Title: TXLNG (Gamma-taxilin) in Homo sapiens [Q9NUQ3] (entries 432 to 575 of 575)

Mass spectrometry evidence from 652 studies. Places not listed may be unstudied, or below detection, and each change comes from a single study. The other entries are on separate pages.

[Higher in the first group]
  stimulation (anti-CD3/CD28, IL-12, IL-18, 18 h) vs IL-2 only [IL-2 expanded human MAIT cells isolated from blood and cultured]: 2-fold (n=4)
  IGF1 supplementation vs none, day 3 of differentiation [primary human myotubes differentiated in culture from skeletal muscle myoblasts in serum-free medium]: 2.6-fold (n=4)
  12 h after enzymatic dissociation vs undissociated monolayer [human induced pluripotent stem cell-derived retinal pigment epithelium monolayers]: 1.4-fold (n=3)
  rosiglitazone vs DMSO (4 days) [in vitro differentiated human SGBS adipocytes]: 2.1-fold (n=4)
  10 µM TBBPS vs DMSO (4 days) [in vitro differentiated human SGBS adipocytes]: 1.9-fold (n=4)
  10 µM TCBPS vs DMSO (4 days) [in vitro differentiated human SGBS adipocytes]: 1.7-fold (n=4)
  rosiglitazone vs DMSO (8 days) [in vitro differentiated human SGBS adipocytes]: 2-fold (n=3); this study has 2 more such comparisons
  500 nM decitabine vs untreated [human SKOV3-IP1 ovarian cancer cells]: 1.5-fold (n=3)

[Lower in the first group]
  6 Gy irradiation (48 h) vs untreated, in PBRM1 knockout cells [human 1BR3-hTERT immortalized fibroblasts]: 1.4-fold (n=2)
  PeS-9 (4 µM, 48 h) vs DMSO vehicle [human 22Rv1 prostate cancer cells]: 2.2-fold (n=3)
  gefitinib (48 h) vs untreated, both with BCL6 siRNA [human A431 epidermoid carcinoma cells]: 1.3-fold (n=3)
  4 Gy ionizing radiation vs unirradiated, both PRDX6 knockdown [human A549 lung carcinoma cells]: 1.8-fold (n=3)
  doxycycline-induced EWSR1-FLI1 knockdown vs untreated [human A673 Ewing sarcoma cells with doxycycline-inducible EWSR1-FLI1 shRNA]: 1.5-fold (n=3)
  day 25 vs day 0 of differentiation [human cerebral organoids derived from stem cells]: 1.8-fold (n=4)
  day 43 vs day 0 of differentiation [human cerebral organoids derived from stem cells]: 1.7-fold (n=4)
  day 70 vs day 0 of differentiation [human cerebral organoids derived from stem cells]: 2.2-fold (n=4)
  day 120 vs day 0 of differentiation [human cerebral organoids derived from stem cells]: 2.2-fold (n=4)
  cortical organoids (IDMA medium) vs undifferentiated iPSCs [10-week cortical organoids differentiated from human induced pluripotent stem cells vs human induced pluripotent stem cells (UCLiOO017-A-1 line)]: 21-fold (n=3)
  cortical organoids (BrainPhys medium) vs undifferentiated iPSCs [10-week cortical organoids differentiated from human induced pluripotent stem cells vs human induced pluripotent stem cells (UCLiOO017-A-1 line)]: 50-fold (n=3)
  embryoid bodies vs iPSCs [embryoid bodies differentiated from human hi12 iPSCs vs human hi12 induced pluripotent stem cells]: 2-fold (n=3)
  embryoid body differentiation vs undifferentiated stem cells [embryoid bodies differentiated from human H9 embryonic stem cells vs human H9 embryonic stem cells]: 1.8-fold (n=3)
  embryoid body differentiation vs undifferentiated stem cells [embryoid bodies differentiated from human HS980 embryonic stem cells vs human HS980 embryonic stem cells]: 2.1-fold (n=3)
  14 days on 2D polystyrene vs day 0 [CD34-positive hematopoietic stem cells from mobilized peripheral blood of healthy donors, expanded in vitro]: 1.7-fold (n=4)
  14 days on 3D PDMS scaffolds vs day 0 [CD34-positive hematopoietic stem cells from mobilized peripheral blood of healthy donors, expanded in vitro]: 1.9-fold (n=4)
  venetoclax-azacitidine resistant subline vs parental [human HL-60 acute myeloid leukemia cells]: 1.8-fold (n=4)
  Torin2 (24 h) vs DMSO [human HMC3 microglial cells]: 1.8-fold (n=3)
  PHD2 and GSTP1 double knockout vs control [human HT29 colorectal cancer cells]: 1.7-fold (n=3)
  ionizing radiation-induced senescence vs proliferating cells [human hTERT RPE-1 retinal pigment epithelial cells]: 2-fold (n=4)
  Inflachromene (5 days) vs untreated [proliferative early-passage human IMR90 lung fibroblasts]: 1.6-fold (n=3)
  induced hepatocytes vs iPSCs, both control [induced hepatocytes differentiated from human iPSCs in culture vs human induced pluripotent stem cells]: 3.5-fold (n=5)
  Ngn2-induced neurons (18 days) vs hiPSCs [human hiPSC-derived Ngn2-induced neurons vs human hiPSCs]: 4-fold (n=2)
  day 1 vs day 0 of neuronal differentiation [H9 human embryonic stem cells differentiating into induced neurons by NGN2 induction]: 1.6-fold (n=2)
  day 2 vs day 0 of neuronal differentiation [H9 human embryonic stem cells differentiating into induced neurons by NGN2 induction]: 2.4-fold (n=2)
  day 4 vs day 0 of neuronal differentiation [H9 human embryonic stem cells differentiating into induced neurons by NGN2 induction]: 3.1-fold (n=2)
  day 6 vs day 0 of neuronal differentiation [H9 human embryonic stem cells differentiating into induced neurons by NGN2 induction]: 3.4-fold (n=2); this study has 3 more such comparisons
  9 days of differentiation vs undifferentiated iPSCs [human iPSC-derived NGN2-induced glial-free excitatory neurons (igNeurons) differentiated from iPSCs]: 5.6-fold (n=3)
  day 40 neurons vs undifferentiated iPSCs [human iPSC-derived NGN2-induced glial-free excitatory neurons (igNeurons) differentiated from iPSCs]: 18-fold (n=3)
  day 7 of neuronal induction vs undifferentiated iPSCs [human iPSC-derived cells carrying doxycycline-inducible NGN2, cultured feeder-free]: 2.6-fold (n=3)
  day 14 of neuronal induction vs undifferentiated iPSCs [human iPSC-derived cells carrying doxycycline-inducible NGN2, cultured feeder-free]: 3-fold (n=3)
  day 60 vs day 5 of maturation, wild type [human iPSC-derived cardiomyocytes]: 11-fold (n=3)
  day 60 vs day 5 of maturation, cTnC D65A mutant [human iPSC-derived cardiomyocytes]: 3.5-fold (n=3)
  day 17 of differentiation vs day 0 [human induced pluripotent stem cells differentiated into keratinocytes in culture]: 4.1-fold (n=5)
  day 3 of neuronal differentiation vs undifferentiated iPSCs [human KOLF2.1J iPSCs differentiated into neurons in culture]: 3.6-fold (n=5)
  day 7 of neuronal differentiation vs undifferentiated iPSCs [human KOLF2.1J iPSCs differentiated into neurons in culture]: 5.5-fold (n=5)
  day 10 of neuronal differentiation vs undifferentiated iPSCs [human KOLF2.1J iPSCs differentiated into neurons in culture]: 4.3-fold (n=5)
  day 14 of neuronal differentiation vs undifferentiated iPSCs [human KOLF2.1J iPSCs differentiated into neurons in culture]: 5-fold (n=5); this study has 2 more such comparisons
  day 3 vs day 0 of doxycycline-induced NGN3 differentiation [human NGN3-inducible iPSC-derived neurons (NGN3m line) differentiated in culture]: 2.7-fold (n=3)
  day 5 vs day 0 of doxycycline-induced NGN3 differentiation [human NGN3-inducible iPSC-derived neurons (NGN3m line) differentiated in culture]: 7.8-fold (n=3)
  day 5 vs day 3 of doxycycline-induced NGN3 differentiation [human NGN3-inducible iPSC-derived neurons (NGN3m line) differentiated in culture]: 2.8-fold (n=3)
  day 4 of differentiation vs day 0 iPSCs [human Ff-I01 iPSCs differentiated into hepatocyte-like cells in 2D culture]: 1.4-fold (n=2)
  day 7 of differentiation vs day 0 iPSCs [human Ff-I01 iPSCs differentiated into hepatocyte-like cells in 2D culture]: 2.9-fold (n=3)
  day 9 of differentiation vs day 0 iPSCs [human Ff-I01 iPSCs differentiated into hepatocyte-like cells in 2D culture]: 2.9-fold (n=3)
  day 11 of differentiation vs day 0 iPSCs [human Ff-I01 iPSCs differentiated into hepatocyte-like cells in 2D culture]: 3-fold (n=3); this study has 3 more such comparisons
  apical-out suspension culture vs Matrigel culture, both in differentiation medium for 6 days [human jejunal enteroids derived from adult stem cells]: 2.5-fold (n=4)
  pitavastatin (24 h) vs DMSO, in BRAF-inhibitor resistant cells [human K029A melanoma cells]: 1.3-fold (n=3)
  PMA vs untreated, in SNORD98-inactivated cells [human K562 cells with SNORD98 gene inactivated]: 1.6-fold (n=4)
  PMA vs untreated, in SNORD91A-inactivated cells [human K562 cells with SNORD91A gene inactivated]: 1.8-fold (n=4)
  differentiation day 3 (72 h) vs proliferating myoblasts (day -1) [immortalized human KM155C25 skeletal muscle satellite cells]: 1.3-fold (n=3)
  differentiation day 4 (96 h) vs proliferating myoblasts (day -1) [immortalized human KM155C25 skeletal muscle satellite cells]: 1.4-fold (n=3)
  10 nM R1881 vs ethanol vehicle [human LNCaP cells grown in charcoal-stripped serum medium]: 1.6-fold (n=3)
  day 15 of differentiation vs day 0, wild type [human LUHMES cells differentiated towards neurons in culture]: 2.8-fold (n=3)
  TGF-β1 (10 days) vs untreated [human MCF10A cells]: 1.5-fold (n=2)
  co-culture with neural progenitor cells vs spheroids alone [human MCF-7 breast cancer cells FACS-sorted from 3D spheroids]: 1.3-fold (n=4)
  long-term estrogen-deprived (LTED) vs parental, both serum-starved and unstimulated [human MCF7 breast cancer cells]: 2-fold (n=3)
  long-term estrogen-deprived (LTED) cells in their own estrogen-free medium vs parental cells in normal medium [human MCF7 breast cancer cells]: 2.4-fold (n=3)
  tamoxifen-resistant (TAMR) cells with 4-hydroxytamoxifen vs parental cells in normal medium [human MCF7 breast cancer cells]: 1.6-fold (n=3)
  long-term estrogen deprivation vs parental regular medium [human MCF7 breast cancer cells]: 2.1-fold (n=3)
  palbociclib (7 days) vs DMSO, in serum-containing medium [human MDA-MB-231 breast cancer cells]: 2.2-fold (n=2)
  palbociclib (7 days) vs DMSO, serum-free medium for the last 24 h [human MDA-MB-231 breast cancer cells]: 1.6-fold (n=3)
  doxycycline-induced EWSR1-FLI1 knockdown vs untreated [human MHH-ES-1 Ewing sarcoma cells with doxycycline-inducible EWSR1-FLI1 shRNA]: 1.8-fold (n=3)
  IGF1 supplementation vs none, day 5 of differentiation [primary human myotubes differentiated in culture from skeletal muscle myoblasts in serum-free medium]: 3.3-fold (n=4)
  day 10 vs day 1 of differentiation, with IGF1 [primary human myotubes differentiated in culture from skeletal muscle myoblasts in serum-free medium]: 3.8-fold (n=4)
  ALKAL2 with lorlatinib vs ALKAL2 alone, 24 h [human NB1 neuroblastoma cells]: 1.4-fold (n=2)
  day 120 vs day 40 in hSYN1::dTomato+ neurons [hSYN1::dTomato-positive cells FACS-sorted from telencephalic organoids grown from human H9 dual reporter stem cells]: 1.3-fold (n=3)
  500 nM brequinar (7 days) vs DMSO [human PaTu-8902 pancreatic cancer cells]: 1.5-fold (n=3)
  5 uM brequinar (24 h) vs DMSO [human PaTu-8988T pancreatic cancer cells]: 1.4-fold (n=3)
  diclofenac (6 h) vs untreated [primary human hepatocytes in culture]: 1.5-fold (n=3)
  doxycycline-induced EWSR1-FLI1 knockdown vs untreated [human RD-ES Ewing sarcoma cells with doxycycline-inducible EWSR1-FLI1 shRNA]: 2-fold (n=3)
  day 3 vs day 0 of neuronal induction, 2D culture [human ReNcell neural stem cells differentiated into neurons]: 2.1-fold (n=2)
  day 8 vs day 0 of neuronal induction, 2D culture [human ReNcell neural stem cells differentiated into neurons]: 2.4-fold (n=2)
  day 18 vs day 0 of neuronal induction, 2D culture [human ReNcell neural stem cells differentiated into neurons]: 2.5-fold (n=2)
  day 3 vs day 0 of neuronal induction, 3D culture [human ReNcell neural stem cells differentiated into neurons]: 1.5-fold (n=2); this study has 2 more such comparisons
  CTCF degradation by IAA (48 h) vs untreated [human SEM B-cell acute lymphoblastic leukemia cells carrying an auxin-inducible degron on CTCF]: 1.5-fold (n=3)
  differentiated vs undifferentiated, wild type [human SH-SY5Y neuroblastoma cells]: 1.5-fold (n=3)
  FT671 vs DMSO, undifferentiated [human SH-SY5Y neuroblastoma cells]: 2.1-fold (n=3)
  retinoic acid in 10% FBS for 6 days vs undifferentiated [human SH-SY5Y neuroblastoma cells]: 1.7-fold (n=3)
  retinoic acid then retinoic acid plus TPA in 10% FBS for 6 days vs undifferentiated [human SH-SY5Y neuroblastoma cells]: 1.6-fold (n=3)
  retinoic acid then retinoic acid plus TPA in 3% FBS for 6 days vs undifferentiated [human SH-SY5Y neuroblastoma cells]: 1.5-fold (n=3)
  10-fold excess cysteine vs complete medium (24 h) [human SKBR3 cells]: 1.6-fold (n=3)
  4 days vs 0 min of differentiation [human pluripotent stem cells differentiating into cerebral organoids]: 1.4-fold (n=4)
  8 days vs 0 min of differentiation [human pluripotent stem cells differentiating into cerebral organoids]: 1.6-fold (n=4)
  DOT1L inhibitor plus EZH2 inhibitor vs DMSO [human SU-DHL-6 diffuse large B cell lymphoma cells]: 1.6-fold (n=4)
  oxaliplatin vs untreated, both with OGT knockdown [human SW620 colorectal cancer cells]: 5.3-fold (n=3)
  PMA-differentiated M0 macrophages vs undifferentiated THP-1 monocytes [PMA-differentiated human THP-1 macrophages vs human THP-1 cells]: 1.7-fold (n=3)
  2% DMSO vs N2B27 medium without DMSO [human naive pluripotent stem cells differentiated in 2D culture toward trophectoderm]: 1.8-fold
  H2O2 (60 min) vs untreated [chromatin fraction of human U2OS cells]: quantified only in untreated (n=4)

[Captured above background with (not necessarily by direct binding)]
  PHB2-BirA*-Flag pull-down vs BirA*-Flag alone [streptavidin pull-downs from human cultured cells expressing BirA*-Flag fusions]: 3.3-fold (n=3)
  BirA-ADAR1 p150 vs BirA-GFP, untreated [BioID proximity-labeling pull-downs from human Flp-In T-REx 293 cells]: quantified only in p150 untreated (n=3)
  BirA-ADAR1 p150 vs BirA-GFP, both interferon alpha 2a treated [BioID proximity-labeling pull-downs from human Flp-In T-REx 293 cells]: quantified only in p150 IFN (n=3)
  BirA-ADAR1 p150 vs BirA-GFP, both poly(I:C) treated [BioID proximity-labeling pull-downs from human Flp-In T-REx 293 cells]: quantified only in p150 poly(I:C) (n=3)
  TurboID-UPF3B wild type vs TurboID control [proximity-labelled proteins in human Flp-In T-REx 293 UPF3B knockout cells]: quantified only in UPF3B wild type (n=3)
  TurboID-SCAPER pull-down vs untagged cells, both with combretastatin A4 [streptavidin pull-downs of biotinylated proteins from human Flp-In T-REx HEK293 cells]: 15-fold (n=2)
  TurboID-RNF10 (24 h) pull-down vs TurboID-eGFP (6 h induction) pull-down [streptavidin pull-downs of biotinylated proteins from human HEK293 Flp-In cells expressing TurboID-RNF10 vs streptavidin pull-downs of biotinylated proteins from human HEK293 Flp-In cells expressing TurboID-eGFP]: 2.4-fold (n=3)
  anti-TOMM20 antibody vs control IgG [antibody-guided proximity-labeling pull-downs from human HEK293T cells]: 5.6-fold (n=3)
  organic solvent extraction of cross-linked nucleic acid-protein complexes vs total cell lysate [human 293T cells]: 4.3-fold (n=3)
  BioID2-MAP4K4 (N-terminal fusion) pull-down vs BioID2 alone [streptavidin pull-downs of biotinylated proteins from human HEK-293T cells expressing BioID2]: 4.8-fold (n=3)
  APEX2-SEC13 vs APEX2 alone, in parental cells [human 293T cells expressing APEX2 alone or APEX2-tagged ER exit site components]: 2.5-fold (n=4)
  APEX2-SEC31A vs APEX2 alone, in parental cells [human 293T cells expressing APEX2 alone or APEX2-tagged ER exit site components]: 2.4-fold (n=4)
  APEX2-SEC12 vs APEX2 alone, in TECPR2 mutant cells [human 293T cells expressing APEX2 alone or APEX2-tagged ER exit site components]: 3.4-fold (n=4)
  APEX2-SEC13 vs APEX2 alone, in TECPR2 mutant cells [human 293T cells expressing APEX2 alone or APEX2-tagged ER exit site components]: 3.5-fold (n=4); this study has 4 more such comparisons
  APEX2-HspB2 with equimolar HspB3 vs APEX2-NLS control [streptavidin pull-downs of biotinylated proteins from human HEK293T cells]: 2.8-fold (n=2)
  APEX2-CCNF biotinylation with biotin-phenol vs without biotin-phenol [streptavidin pull-downs from human SH-SY5Y cells stably expressing myc-APEX2-CCNF]: 4.4-fold (n=3)
  MCL1 pull-down vs control IgG, in control siRNA cells [immunoprecipitates from human U2OS cells]: quantified only in MCL1 IP, control siRNA (n=3)
  MCL1 pull-down vs control IgG, in HUWE1 siRNA cells [immunoprecipitates from human U2OS cells]: quantified only in MCL1 IP, HUWE1 knockdown (n=3)

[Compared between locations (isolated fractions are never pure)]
  nucleus vs cytosol, resting cells [Homo sapiens CD4+ T cells]: 3.1-fold lower (n=3)
  membrane/organelle fraction vs cytosol, resting cells [Homo sapiens CD4+ T cells]: 2.1-fold lower (n=3)
  nucleus vs cytoplasm in mock-infected cells [Homo sapiens cultured cells]: 2.5-fold lower (n=4)
  fibroblasts vs iPSCs [Homo sapiens]: 3.5-fold lower (n=3)
  foreskin fibroblasts vs H9 embryonic stem cells [Homo sapiens]: 2.2-fold lower (n=3)
  foreskin fibroblasts vs HS980 embryonic stem cells [Homo sapiens]: 2.6-fold lower (n=3)
  immortalized HCMEC/D3 cells vs primary HBMVEC [Homo sapiens]: 3.3-fold higher (n=3)
  microsomes vs cell lysate [human HEK293T cells expressing cleavable epitope-tagged SEC61b]: 1.3-fold lower (n=3)
  KURAMOCHI vs OVSAHO cells [Homo sapiens]: 1.7-fold lower (n=6)
  KURAMOCHI vs NIHOVCAR3 cells [Homo sapiens]: 1.8-fold lower (n=6)

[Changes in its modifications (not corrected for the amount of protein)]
  K162 acetylation (Q9NUQ3): HDAC3 knockout with catalytically inactive HDAC3 vs wild type [human HAP1 cells]: 1.4-fold lower (n=3)
  K191 acetylation (Q9NUQ3): HDAC3 knockout with catalytically inactive HDAC3 vs wild type [human HAP1 cells]: 1.4-fold lower (n=3)
  K275 acetylation (Q9NUQ3): HDAC3 knockout with catalytically inactive HDAC3 vs wild type [human HAP1 cells]: 1.3-fold lower (n=3)
  K494 acetylation (Q9NUQ3): HDAC2 knockout with catalytically inactive HDAC2 vs wild type [human HAP1 cells]: 1.6-fold lower (n=3)
  S105 phosphorylation (Q9NUQ3): 10% serum (10 min) vs untreated [human HaCaT cells]: 44-fold higher (n=4)
  S105 phosphorylation (Q9NUQ3): Salmonella infection (30 min) vs uninfected [human HCT116 cells]: 4.9-fold higher (n=3)
  S105 phosphorylation (Q9NUQ3): Salmonella infection (2 h) vs uninfected [human HCT116 cells]: 2.8-fold higher (n=3)
  S105 phosphorylation (Q9NUQ3): Salmonella infection for 2 h vs 30 min [human HCT116 cells]: 1.7-fold lower (n=3)
  S105 phosphorylation (Q9NUQ3): 10% serum (10 min) vs untreated [human ML-1 cells]: 3.5-fold higher (n=4)
  S105 phosphorylation (Q9NUQ3): DYRK1B-SFB overexpression (doxycycline, 36 h) vs DYRK1B control line [human RPE1 epithelial cells]: 3.1-fold lower (n=2)
  S105 phosphorylation (Q9NUQ3): lipid-tethered Siglec-9 glycopolypeptide vs vehicle, both with LPS for 5 min [CMAS knockout THP-1 macrophages stimulated with LPS]: 1.9-fold higher (n=3)
  S517 phosphorylation (Q9NUQ3): vvDD-IL2 vaccinia virus infection vs mock [human PANC-1 pancreatic carcinoma cells]: 1.6-fold higher (n=4)
  S97 phosphorylation (Q9NUQ3): 30 min anti-IgM stimulation vs unstimulated, both with DMSO solvent [human BL-2 Burkitt lymphoma cells]: 1.4-fold higher (n=2)
  S97 phosphorylation (Q9NUQ3): 10% serum (10 min) vs untreated [human cardiac myocytes (HCM) in culture]: 2.1-fold higher (n=4)
  S97 phosphorylation (Q9NUQ3): 10% serum (10 min) vs untreated [human DLD-1 cells]: 1.8-fold higher (n=4)
  S97 phosphorylation (Q9NUQ3): PIM3 overexpression vs control [human liver cancer cells]: 1.5-fold lower (n=3)
  S97 phosphorylation (Q9NUQ3): DYRK1A(WT)-SFB overexpression vs parental [human RPE-1 retinal pigment epithelial cells]: 1.5-fold higher (n=4)
  S97 phosphorylation (Q9NUQ3): kinase-dead DYRK1A(K188R)-SFB vs wild-type DYRK1A-SFB overexpression [human RPE-1 retinal pigment epithelial cells]: 1.8-fold lower (n=4)
  S97 phosphorylation (Q9NUQ3): 8 days vs 0 min of differentiation [human pluripotent stem cells differentiating into cerebral organoids]: 1.8-fold lower (n=4)
  T102 phosphorylation (Q9NUQ3): LB-100 (4 µM, 12 h) vs untreated [human SW-480 colorectal adenocarcinoma cells]: 2.8-fold higher (n=4)